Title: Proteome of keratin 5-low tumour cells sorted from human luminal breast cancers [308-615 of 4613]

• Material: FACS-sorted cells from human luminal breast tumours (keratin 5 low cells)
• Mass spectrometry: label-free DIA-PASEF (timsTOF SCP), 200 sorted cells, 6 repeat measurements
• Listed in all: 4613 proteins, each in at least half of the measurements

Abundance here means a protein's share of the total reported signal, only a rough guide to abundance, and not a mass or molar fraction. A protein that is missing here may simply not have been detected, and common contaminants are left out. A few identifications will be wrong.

308. RAB2B [0.051%]
309. IDH1 [0.051%]
310. SLC25A24 [0.051%]
311. PFN1 [0.051%]
312. SDHA [0.051%]
313. SNRPB [0.051%]
314. GSTK1 [0.05%]
315. ANKZF1 [0.05%]
316. ERLIN1 [0.05%]
317. THEM6 [0.05%]
318. CCT8 [0.049%]
319. LMAN2 [0.049%]
320. UQCRB [0.049%]
321. OSTC [0.049%]
322. RPL8 [0.049%]
323. PLGRKT [0.049%]
324. AHCY [0.049%]
325. SAFB [0.049%]
326. ETFA [0.049%]
327. VAPA [0.049%]
328. BCAP31 [0.049%]
329. GFM1 [0.049%]
330. APEX1 [0.049%]
331. CFL1 [0.049%]
332. ASPH [0.048%]
333. EEF1D [0.048%]
334. RAB5A [0.048%]
335. UGDH [0.048%]
336. DAD1 [0.048%]
337. PGRMC1 [0.048%]
338. NDUFB4 [0.048%]
339. ACTA1 [0.048%]
340. ABAT [0.048%]
341. RPS21 [0.047%]
342. HNRNPUL2 [0.047%]
343. ECH1 [0.047%]
344. RPL10A [0.047%]
345. NUMA1 [0.047%]
346. NDUFS1 [0.047%]
347. TUBA1A [0.047%]
348. TUBA8 [0.046%]
349. GPX1 [0.046%]
350. RPS6 [0.046%]
351. DLST [0.046%]
352. MYH11 [0.046%]
353. RALY [0.046%]
354. LAP3 [0.046%]
355. ATP1A3 [0.046%]
356. HDAC1 [0.046%]
357. CRAT [0.046%]
358. HNRNPA0 [0.046%]
359. PARP1 [0.045%]
360. ACAT1 [0.045%]
361. ALDH1A1 [0.045%]
362. ERGIC1 [0.045%]
363. RPLP0 [0.045%]
364. CTNNB1 [0.045%]
365. PPL [0.045%]
366. UQCRQ [0.045%]
367. ATP6V0D1 [0.045%]
368. EEF1G [0.044%]
369. NDUFB10 [0.044%]
370. RHOT2 [0.044%]
371. EIF4A1 [0.044%]
372. MVP [0.044%]
373. SURF4 [0.044%]
374. ALDH7A1 [0.044%]
375. DYNLL1 [0.044%]
376. SF3B2 [0.044%]
377. SRSF1 [0.043%]
378. RAP1B [0.043%]
379. PCK2 [0.043%]
380. RPS27 [0.043%]
381. PDIA4 [0.043%]
382. ERLIN2 [0.042%]
383. HNRNPH3 [0.042%]
384. PCBP2 [0.042%]
385. PDHA1 [0.042%]
386. NELFA [0.042%]
387. PHF14 [0.042%]
388. RPL27 [0.042%]
389. TACSTD2 [0.042%]
390. NDUFV1 [0.042%]
391. FKBP2 [0.041%]
392. PSMA1 [0.041%]
393. SRRM2 [0.041%]
394. RPS19 [0.041%]
395. RBM3 [0.041%]
396. DNAJA3 [0.041%]
397. NDUFB8 [0.041%]
398. VDAC3 [0.041%]
399. CYC1 [0.04%]
400. RPL11 [0.04%]
401. NME3 [0.04%]
402. RBMX [0.04%]
403. RACK1 [0.04%]
404. CHCHD3 [0.04%]
405. IMMT [0.04%]
406. ACTN1 [0.04%]
407. KHSRP [0.039%]
408. NDUFA8 [0.039%]
409. RPL21 [0.039%]
410. HIBADH [0.039%]
411. DHRS7 [0.039%]
412. HMGB2 [0.039%]
413. DHX15 [0.039%]
414. STOM [0.039%]
415. CLIC1 [0.039%]
416. PYCR1 [0.039%]
417. ANXA5 [0.039%]
418. TAGLN2 [0.039%]
419. CD59 [0.039%]
420. RPL34 [0.039%]
421. RPS17 [0.038%]
422. IARS2 [0.038%]
423. GCDH [0.038%]
424. DDX1 [0.038%]
425. ACAD8 [0.038%]
426. PSMB3 [0.038%]
427. C4B [0.038%]
428. UBE2I [0.037%]
429. CHPT1 [0.037%]
430. HADH [0.037%]
431. LONP1 [0.037%]
432. RPS11 [0.037%]
433. IQGAP1 [0.037%]
434. TFAM [0.037%]
435. RUVBL1 [0.037%]
436. BCKDHA [0.037%]
437. QSOX1 [0.037%]
438. HSD17B8 [0.037%]
439. TOMM22 [0.037%]
440. ASAH1 [0.037%]
441. TMPO [0.036%]
442. HDGF [0.036%]
443. XRN2 [0.036%]
444. TALDO1 [0.036%]
445. RPSA [0.036%]
446. RPL14 [0.036%]
447. NDUFA2 [0.036%]
448. HSD17B4 [0.036%]
449. SNRNP40 [0.036%]
450. RAB2A [0.036%]
451. MTARC1 [0.036%]
452. RTCB [0.035%]
453. SND1 [0.035%]
454. UFSP2 [0.035%]
455. TMEM205 [0.035%]
456. MDH1 [0.035%]
457. NDUFS5 [0.035%]
458. UGGT1 [0.035%]
459. GSTM3 [0.035%]
460. HSPA2 [0.035%]
461. HINT2 [0.035%]
462. SNRPE [0.035%]
463. RPS16 [0.035%]
464. PRPF19 [0.035%]
465. PSPC1 [0.034%]
466. POLR1A [0.034%]
467. APMAP [0.034%]
468. TOMM40 [0.034%]
469. FLNC [0.034%]
470. PTBP1 [0.034%]
471. PGD [0.034%]
472. OCIAD1 [0.034%]
473. SRP14 [0.034%]
474. SSH3 [0.034%]
475. HSDL2 [0.034%]
476. SOD2 [0.034%]
477. SLC25A1 [0.034%]
478. LGALS1 [0.034%]
479. SF3B1 [0.034%]
480. RPS12 [0.034%]
481. MYOF [0.034%]
482. RPL10 [0.034%]
483. SUCLG1 [0.033%]
484. CNTROB [0.033%]
485. PTBP3 [0.033%]
486. TMED2 [0.033%]
487. FDXR [0.033%]
488. BDH1 [0.033%]
489. GAA [0.033%]
490. C1QBP [0.033%]
491. MYDGF [0.032%]
492. RPS13 [0.032%]
493. RPL31 [0.032%]
494. EIF4A3 [0.032%]
495. PABPN1 [0.032%]
496. RAB3B [0.032%]
497. SAMM50 [0.032%]
498. NIPSNAP3A [0.032%]
499. PDHB [0.032%]
500. CYHR1 [0.032%]
501. COPA [0.032%]
502. EEF1B2 [0.032%]
503. U2AF2 [0.032%]
504. SHMT2 [0.032%]
505. TMED4 [0.032%]
506. DNPEP [0.032%]
507. TOMM70 [0.032%]
508. TMEM109 [0.032%]
509. LETM1 [0.032%]
510. IGHG2 [0.031%]
511. ANXA6 [0.031%]
512. VAT1 [0.031%]
513. WDR1 [0.031%]
514. RPL39 [0.031%]
515. BCAT2 [0.031%]
516. ISOC2 [0.031%]
517. TRIM28 [0.031%]
518. HYOU1 [0.031%]
519. PMPCA [0.031%]
520. RAC1 [0.03%]
521. TM9SF3 [0.03%]
522. RPL17 [0.03%]
523. TMT1A [0.03%]
524. RUVBL2 [0.03%]
525. OAT [0.03%]
526. SRSF9 [0.03%]
527. RPS20 [0.03%]
528. FUBP1 [0.03%]
529. CALU [0.03%]
530. NDUFA10 [0.03%]
531. GPD2 [0.03%]
532. NUCB1 [0.03%]
533. LSM7 [0.03%]
534. STOML2 [0.03%]
535. PAFAH1B2 [0.03%]
536. PPA1 [0.03%]
537. PCCB [0.03%]
538. ABHD11 [0.03%]
539. BCKDHB [0.029%]
540. ARF1 [0.029%]
541. RPS14 [0.029%]
542. ILVBL [0.029%]
543. CTNNA1 [0.029%]
544. CAPN1 [0.029%]
545. S100A14 [0.029%]
546. TIMM13 [0.029%]
547. SFXN3 [0.029%]
548. PPIF [0.029%]
549. IGHG1 [0.029%]
550. HLA-C [0.029%]
551. ALDH18A1 [0.029%]
552. RAB5C [0.029%]
553. TTC3 [0.029%]
554. EWSR1 [0.029%]
555. NOP2 [0.029%]
556. FUBP3 [0.029%]
557. ESD [0.029%]
558. SNRNP200 [0.029%]
559. ANP32A [0.028%]
560. CDC42 [0.028%]
561. MRPL11 [0.028%]
562. RCC2 [0.028%]
563. CKAP4 [0.028%]
564. IDH3A [0.028%]
565. GNAI2 [0.028%]
566. SFXN1 [0.028%]
567. DLAT [0.028%]
568. CAPZA1 [0.028%]
569. PRDX6 [0.028%]
570. SFXN2 [0.028%]
571. OGDH [0.028%]
572. DIABLO [0.028%]
573. SERPINA3 [0.028%]
574. NDUFS7 [0.028%]
575. RPL9 [0.028%]
576. STT3A [0.028%]
577. STT3B [0.028%]
578. RPL19 [0.028%]
579. RAB18 [0.027%]
580. CCAR2 [0.027%]
581. RBM39 [0.027%]
582. AFG3L2 [0.027%]
583. RAB14 [0.027%]
584. PREB [0.027%]
585. CCT3 [0.027%]
586. COMT [0.027%]
587. SLC25A6 [0.027%]
588. ACP1 [0.027%]
589. SYNCRIP [0.027%]
590. NDUFS2 [0.027%]
591. KHDRBS1 [0.027%]
592. PABPC1 [0.027%]
593. UFL1 [0.027%]
594. PRPF8 [0.027%]
595. RPS29 [0.027%]
596. BPHL [0.027%]
597. MAPT [0.027%]
598. DBT [0.027%]
599. SLC25A12 [0.027%]
600. HIBCH [0.026%]
601. IARS1 [0.026%]
602. RPL29 [0.026%]
603. SF3A1 [0.026%]
604. FAHD1 [0.026%]
605. CHCHD2 [0.026%]
606. SF1 [0.026%]
607. ELAVL1 [0.026%]
608. SNRNP70 [0.026%]
609. CLU [0.026%]
610. SF3B3 [0.026%]
611. STARD10 [0.026%]
612. GNB1 [0.026%]
613. CBX1 [0.026%]
614. PRDX4 [0.026%]
615. SARS2 [0.026%]